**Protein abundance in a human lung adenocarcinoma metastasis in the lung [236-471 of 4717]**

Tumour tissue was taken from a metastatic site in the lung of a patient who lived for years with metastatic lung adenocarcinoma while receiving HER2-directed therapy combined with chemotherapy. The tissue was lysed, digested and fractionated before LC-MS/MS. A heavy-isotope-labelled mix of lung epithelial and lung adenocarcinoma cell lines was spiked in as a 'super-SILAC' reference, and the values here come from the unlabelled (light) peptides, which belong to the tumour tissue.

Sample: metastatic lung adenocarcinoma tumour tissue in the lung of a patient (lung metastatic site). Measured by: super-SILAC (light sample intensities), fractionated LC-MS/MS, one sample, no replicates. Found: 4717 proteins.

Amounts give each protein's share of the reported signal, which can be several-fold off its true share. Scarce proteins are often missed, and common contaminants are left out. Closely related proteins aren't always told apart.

rank	symbol	name	abundance (%)
236	CCT3	T-complex protein 1 subunit gamma	0.065
237	PLIN3	Perilipin-3	0.064
238	CAPZB	F-actin-capping protein subunit beta	0.064
239	MATR3	Matrin-3	0.063
240	LTF	Lactotransferrin	0.063
241	NP_001012321		0.063
242	TXNDC5	Thioredoxin domain-containing protein 5	0.062
243	RPS2	Small ribosomal subunit protein uS5	0.062
244	PRKCSH	Glucosidase 2 subunit beta	0.062
245	CCT5	T-complex protein 1 subunit epsilon	0.061
246	HNRNPA0	Heterogeneous nuclear ribonucleoprotein A0	0.061
247	NASP	Nuclear autoantigenic sperm protein	0.061
248	ADA	Adenosine deaminase	0.061
249	HADHB	Trifunctional enzyme subunit beta, mitochondrial	0.06
250	RPS8	Small ribosomal subunit protein eS8	0.06
251	HK1	Hexokinase-1	0.06
252	MT2A/MT1X/MT1G	Metallothionein-2	0.06
253	RPS3	Small ribosomal subunit protein uS3	0.059
254	CTSB	Cathepsin B	0.059
255	RRBP1	Ribosome-binding protein 1	0.059
256	DHCR24	Delta(24)-sterol reductase	0.059
257	RARRES1	Retinoic acid receptor responder protein 1	0.059
258	ETFB	Electron transfer flavoprotein subunit beta	0.059
259	RPN1	Dolichyl-diphosphooligosaccharide--protein glycosyltransferase subunit 1	0.058
260	PRDX2	Peroxiredoxin-2	0.058
261	RPL7A	Large ribosomal subunit protein eL8	0.058
262	EIF5A/EIF5AL1	Eukaryotic translation initiation factor 5A-1	0.058
263	SND1	Staphylococcal nuclease domain-containing protein 1	0.058
264	PDLIM1	PDZ and LIM domain protein 1	0.058
265	CYB5A	Cytochrome b5	0.058
266	SUMO2	Small ubiquitin-related modifier 2	0.058
267	HYOU1	Hypoxia up-regulated protein 1	0.057
268	SYNCRIP	Heterogeneous nuclear ribonucleoprotein Q	0.057
269	HNRNPF	Heterogeneous nuclear ribonucleoprotein F	0.056
270	RAC1/RAC3	Ras-related C3 botulinum toxin substrate 1	0.056
271	RPL22	Large ribosomal subunit protein eL22	0.056
272	S100A6	Protein S100-A6	0.056
273	YBX1	Y-box-binding protein 1	0.056
274	RAB7A	Ras-related protein Rab-7a	0.055
275	HNRNPH1	Heterogeneous nuclear ribonucleoprotein H	0.054
276	ACTR3	Actin-related protein 3	0.054
277	XP_006712428		0.054
278	IMMT	MICOS complex subunit MIC60	0.054
279	TOP2A	DNA topoisomerase 2-alpha	0.054
280	XP_005265204		0.054
281	CCT7	T-complex protein 1 subunit eta	0.054
282	RPL23A	Large ribosomal subunit protein uL23	0.053
283	XP_006723664		0.053
284	ARF1/ARF3	ADP-ribosylation factor 1	0.053
285	ALDH7A1	Alpha-aminoadipic semialdehyde dehydrogenase	0.052
286	RTN4	Reticulon-4	0.052
287	SRSF3	Serine/arginine-rich splicing factor 3	0.052
288	RPL5	Large ribosomal subunit protein uL18	0.051
289	RPS25	Small ribosomal subunit protein eS25	0.051
290	HSPG2	Basement membrane-specific heparan sulfate proteoglycan core protein	0.051
291	ECHS1	Enoyl-CoA hydratase, mitochondrial	0.051
292	KHSRP	Far upstream element-binding protein 2	0.05
293	RPS14	Small ribosomal subunit protein uS11	0.05
294	CRIP2	Cysteine-rich protein 2	0.05
295	JUP	Junction plakoglobin	0.05
296	RHOC	Rho-related GTP-binding protein RhoC	0.049
297	CAND1	Cullin-associated NEDD8-dissociated protein 1	0.049
298	RBMX	RNA-binding motif protein, X chromosome	0.049
299	COPB2	Coatomer subunit beta'	0.049
300	RPL3	Large ribosomal subunit protein uL3	0.049
301	TGFBI	Transforming growth factor-beta-induced protein ig-h3	0.049
302	EPPK1	Epiplakin	0.049
303	MYL12B	Myosin regulatory light chain 12B	0.049
304	H1-0	Histone H1.0	0.049
305	SF3B1	Splicing factor 3B subunit 1	0.049
306	RPL10A	Large ribosomal subunit protein uL1	0.049
307	WDR1	WD repeat-containing protein 1	0.049
308	ACLY	ATP-citrate synthase	0.048
309	ILF3	Interleukin enhancer-binding factor 3	0.048
310	AK2	Adenylate kinase 2, mitochondrial	0.048
311	CALD1	Caldesmon	0.048
312	SOD1	Superoxide dismutase [Cu-Zn]	0.048
313	HSPH1	Heat shock protein 105 kDa	0.048
314	ALDH2	Aldehyde dehydrogenase, mitochondrial	0.047
315	UBE2N	Ubiquitin-conjugating enzyme E2 N	0.047
316	RPS4X	Small ribosomal subunit protein eS4, X isoform	0.047
317	CCT2	T-complex protein 1 subunit beta	0.047
318	CTNND1	Catenin delta-1	0.046
319	SEPTIN7	Septin-7	0.046
320	VAT1	Synaptic vesicle membrane protein VAT-1 homolog	0.046
321	XP_005274724		0.045
322	APMAP	Adipocyte plasma membrane-associated protein	0.045
323	RPS12	Small ribosomal subunit protein eS12	0.045
324	COPA	Coatomer subunit alpha	0.045
325	DARS1	Aspartate--tRNA ligase, cytoplasmic	0.045
326	ADH5	Alcohol dehydrogenase class-3	0.045
327	IGLL5	Immunoglobulin lambda-like polypeptide 5	0.045
328	CAPZA1	F-actin-capping protein subunit alpha-1	0.045
329	PHB2	Prohibitin-2	0.044
330	PLS3	Plastin-3	0.044
331	NDRG1	Protein NDRG1	0.044
332	PARP1	Poly [ADP-ribose] polymerase 1	0.043
333	TPD52	Tumor protein D52	0.043
334	RPS9	Small ribosomal subunit protein uS4	0.043
335	GNAI2	Guanine nucleotide-binding protein G(i) subunit alpha-2	0.043
336	RPL7	Large ribosomal subunit protein uL30	0.043
337	PCBP2	Poly(rC)-binding protein 2	0.043
338	RPS27A/UBA52/UBB/…	Ubiquitin-ribosomal protein eS31 fusion protein	0.043
339	APRT	Adenine phosphoribosyltransferase	0.043
340	PAICS	Bifunctional phosphoribosylaminoimidazole carboxylase/phosphoribosylaminoimidazole succinocarboxamide synthetase	0.042
341	ITGB1	Integrin beta-1	0.042
342	MTHFD1	C-1-tetrahydrofolate synthase, cytoplasmic	0.042
343	FABP5	Fatty acid-binding protein 5	0.042
344	XP_006718625		0.042
345	SEPTIN9	Septin-9	0.042
346	BLVRB	Flavin reductase (NADPH)	0.042
347	COMT	Catechol O-methyltransferase	0.042
348	TFRC	Transferrin receptor protein 1	0.042
349	PPP1CA	Serine/threonine-protein phosphatase PP1-alpha catalytic subunit	0.042
350	SSB	Lupus La protein	0.041
351	DDX39B	Spliceosome RNA helicase DDX39B	0.041
352	DSTN	Destrin	0.041
353	DLST	Dihydrolipoyllysine-residue succinyltransferase component of 2-oxoglutarate dehydrogenase complex, mitochondrial	0.041
354	CAPNS1	Calpain small subunit 1	0.041
355	FUBP1	Far upstream element-binding protein 1	0.041
356	RPL11	Large ribosomal subunit protein uL5	0.041
357	DDX3X	ATP-dependent RNA helicase DDX3X	0.041
358	ALDH9A1	4-trimethylaminobutyraldehyde dehydrogenase	0.04
359	GNB1	Guanine nucleotide-binding protein G(I)/G(S)/G(T) subunit beta-1	0.04
360	EEF1B2	Elongation factor 1-beta	0.04
361	RTCB	RNA-splicing ligase RtcB homolog	0.04
362	PTGES3	Prostaglandin E synthase 3	0.04
363	DPYSL2	Dihydropyrimidinase-related protein 2	0.04
364	ACTR2	Actin-related protein 2	0.04
365	CCT6A	T-complex protein 1 subunit zeta	0.04
366	ALCAM	CD166 antigen	0.04
367	EPRS1	Bifunctional glutamate/proline--tRNA ligase	0.04
368	XP_005254694		0.04
369	SUPT16H	FACT complex subunit SPT16	0.039
370	GPD2	Glycerol-3-phosphate dehydrogenase, mitochondrial	0.039
371	VPS35	Vacuolar protein sorting-associated protein 35	0.039
372	CCT4	T-complex protein 1 subunit delta	0.039
373	GOT1	Aspartate aminotransferase, cytoplasmic	0.039
374	ZYX	Zyxin	0.039
375	PPP2R1A	Serine/threonine-protein phosphatase 2A 65 kDa regulatory subunit A alpha isoform	0.039
376	RPL28	Large ribosomal subunit protein eL28	0.039
377	ASPH	Aspartyl/asparaginyl beta-hydroxylase	0.038
378	PRDX4	Peroxiredoxin-4	0.038
379	LCP1	Plastin-2	0.038
380	RAB11B/RAB11A	Ras-related protein Rab-11B	0.038
381	LAMC1	Laminin subunit gamma-1	0.038
382	CAPN1	Calpain-1 catalytic subunit	0.038
383	NUDC	Nuclear migration protein nudC	0.038
384	QARS1	Glutamine--tRNA ligase	0.038
385	GSR	Glutathione reductase, mitochondrial	0.038
386	TRIM28	Transcription intermediary factor 1-beta	0.038
387	FGG	Fibrinogen gamma chain	0.037
388	EIF2S3	Eukaryotic translation initiation factor 2 subunit 3	0.037
389	AKR1C1	Aldo-keto reductase family 1 member C1	0.037
390	ANXA7	Annexin A7	0.037
391	RUVBL2	RuvB-like 2	0.037
392	LAP3	Cytosol aminopeptidase	0.037
393	FH	Fumarate hydratase, mitochondrial	0.037
394	BCAP31	B-cell receptor-associated protein 31	0.037
395	SERPINA3	Alpha-1-antichymotrypsin	0.036
396	RPS11	Small ribosomal subunit protein uS17	0.036
397	PSMA5	Proteasome subunit alpha type-5	0.036
398	HDLBP	Vigilin	0.036
399	SHTN1	Shootin-1	0.036
400	TCP1	T-complex protein 1 subunit alpha	0.036
401	NANS	N-acetylneuraminate-9-phosphate synthase	0.036
402	NONO	Non-POU domain-containing octamer-binding protein	0.036
403	SNRPD2	Small nuclear ribonucleoprotein Sm D2	0.036
404	GALNT7	N-acetylgalactosaminyltransferase 7	0.036
405	CAPN2	Calpain-2 catalytic subunit	0.036
406	CAT	Catalase	0.035
407	APOD	Apolipoprotein D	0.035
408	HNRNPUL2	Heterogeneous nuclear ribonucleoprotein U-like protein 2	0.035
409	PSMA1	Proteasome subunit alpha type-1	0.035
410	GLRX	Glutaredoxin-1	0.035
411	RPL30	Large ribosomal subunit protein eL30	0.035
412	GMDS	GDP-mannose 4,6 dehydratase	0.035
413	CTNNB1	Catenin beta-1	0.035
414	PSME2	Proteasome activator complex subunit 2	0.035
415	COPG1	Coatomer subunit gamma-1	0.035
416	SUCLG2	Succinate--CoA ligase [GDP-forming] subunit beta, mitochondrial	0.035
417	HDGF	Hepatoma-derived growth factor	0.034
418	DECR1	2,4-dienoyl-CoA reductase [(3E)-enoyl-CoA-producing], mitochondrial	0.034
419	RPS16	Small ribosomal subunit protein uS9	0.034
420	EIF2S1	Eukaryotic translation initiation factor 2 subunit 1	0.034
421	RAB6A	Ras-related protein Rab-6A	0.034
422	DEFA3/DEFA1	Neutrophil defensin 3	0.034
423	ARHGDIB	Rho GDP-dissociation inhibitor 2	0.033
424	RPL8	Large ribosomal subunit protein uL2	0.033
425	KARS1	Lysine--tRNA ligase	0.033
426	GLO1	Lactoylglutathione lyase	0.033
427	UGP2	UTP--glucose-1-phosphate uridylyltransferase	0.033
428	SEC31A	Protein transport protein Sec31A	0.033
429	FANCI	Fanconi anemia group I protein	0.033
430	TAGLN	Transgelin	0.033
431	TPT1	Translationally-controlled tumor protein	0.033
432	PFKP	ATP-dependent 6-phosphofructokinase, platelet type	0.033
433	SDHA	Succinate dehydrogenase [ubiquinone] flavoprotein subunit, mitochondrial	0.033
434	H2AZ2/H2AZ1	Histone H2A.V	0.033
435	CYCS	Cytochrome c	0.033
436	RPL27A	Large ribosomal subunit protein uL15	0.033
437	TYMP	Thymidine phosphorylase	0.032
438	EZR	Ezrin	0.032
439	XP_006719484		0.032
440	FKBP1A	Peptidyl-prolyl cis-trans isomerase FKBP1A	0.032
441	RPL17	Large ribosomal subunit protein uL22	0.032
442	SEC22B	Vesicle-trafficking protein SEC22b	0.032
443	PSMA6	Proteasome subunit alpha type-6	0.032
444	TMED9	Transmembrane emp24 domain-containing protein 9	0.032
445	OGDH	2-oxoglutarate dehydrogenase complex component E1	0.032
446	LMNB2	Lamin-B2	0.032
447	RPL26L1	Ribosomal protein uL24-like	0.032
448	DPYSL3	Dihydropyrimidinase-related protein 3	0.031
449	PLXNA1	Plexin-A1	0.031
450	TMED10	Transmembrane emp24 domain-containing protein 10	0.031
451	MACROH2A1	Core histone macro-H2A.1	0.031
452	KIF5B	Kinesin-1 heavy chain	0.031
453	P4HA1	Prolyl 4-hydroxylase subunit alpha-1	0.031
454	YWHAH	14-3-3 protein eta	0.031
455	TPD52L2	Tumor protein D54	0.031
456	CSE1L	Exportin-2	0.031
457	RARS1	Arginine--tRNA ligase, cytoplasmic	0.031
458	RPN2	Dolichyl-diphosphooligosaccharide--protein glycosyltransferase subunit 2	0.031
459	EIF2S2	Eukaryotic translation initiation factor 2 subunit 2	0.031
460	SRSF1	Serine/arginine-rich splicing factor 1	0.031
461	VAPA	Vesicle-associated membrane protein-associated protein A	0.03
462	RPL23	Large ribosomal subunit protein uL14	0.03
463	EIF3B	Eukaryotic translation initiation factor 3 subunit B	0.03
464	TPP1	Tripeptidyl-peptidase 1	0.03
465	STAT1	Signal transducer and activator of transcription 1-alpha/beta	0.03
466	ANP32A	Acidic leucine-rich nuclear phosphoprotein 32 family member A	0.03
467	YWHAG	14-3-3 protein gamma	0.03
468	TBCA	Tubulin-specific chaperone A	0.03
469	AP2B1	AP-2 complex subunit beta	0.03
470	CA1	Carbonic anhydrase 1	0.029
471	KPNB1	Importin subunit beta-1	0.029